yqeK, Bis(5'-nucleosyl)-tetraphosphatase, symmetrical in Bacillus subtilis

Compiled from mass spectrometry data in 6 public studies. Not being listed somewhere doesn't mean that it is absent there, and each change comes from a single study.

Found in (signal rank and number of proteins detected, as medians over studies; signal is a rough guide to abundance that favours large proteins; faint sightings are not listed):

  spores and germinating cells — no. 650 of 1500 (1 study)
  cultured cells — no. 840 of 1700 (3 studies, 840 to 1100)
  spores — no. 820 of 1300 (1 study)
  pellicle biofilm — no. 1200 of 2500 (1 study)

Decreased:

  3% ethanol (60 min) vs untreated — Bacillus subtilis PY79 wild-type cells — 1.8-fold (n=3)
  3% ethanol (60 min) vs untreated, in stressosome deletion strain — Bacillus subtilis PY79 cells with clean deletion of rsbRA-rsbS and all other stressosome components — 1.6-fold (n=3)
  3% ethanol (60 min) vs untreated, in rsbRA/rsbS stop-codon strain — Bacillus subtilis PY79 cells with stop codons in rsbRA and rsbS and deletion of other stressosome components — 1.8-fold (n=3)